**YWHAQ, 14-3-3 protein theta, Gallus gallus**

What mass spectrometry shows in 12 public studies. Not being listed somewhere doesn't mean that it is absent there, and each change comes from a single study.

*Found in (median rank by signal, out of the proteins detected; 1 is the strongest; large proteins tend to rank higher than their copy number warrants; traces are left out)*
  brain: rank 18 of 6300 (1 study)
  embryonic fibroblasts: rank 41 of 2300 (1 study)
  DF-1 cells (Gallus gallus with Infectious bursal disease virus): rank 68 of 2900 (1 study)
  DF-1 cells: rank 74 of 2800 (1 study)
  skeletal muscle: rank 48 of 1000 (1 study)
  upper beak epithelium: rank 130 of 1500 (1 study)
  liver: rank 210 of 3300 (2 studies, 120 to 300)
  egg tooth: rank 140 of 1400 (1 study)
  midbrain: rank 330 of 5800 (1 study)
  bursa of Fabricius (Gallus gallus with Reticuloendotheliosis virus): rank 380 of 5600 (1 study)
  DT40 cells: rank 610 of 5100 (2 studies, 370 to 850)
  blood plasma: rank 390 of 660 (1 study)
  breast muscle: rank 810 of 1300 (1 study)

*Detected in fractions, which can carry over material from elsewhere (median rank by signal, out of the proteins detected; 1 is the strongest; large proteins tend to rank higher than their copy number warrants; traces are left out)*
  DT40 cells, chromatin: rank 570 of 4200 (1 study)

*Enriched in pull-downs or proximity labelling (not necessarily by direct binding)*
  anti-GFP pull-down of PCM1-GFP vs IgG control pull-down, in pull-downs of centriolar satellites from sucrose gradient fractions of chicken DT40 cells expressing PCM1-GFP: 6.4× (n=5)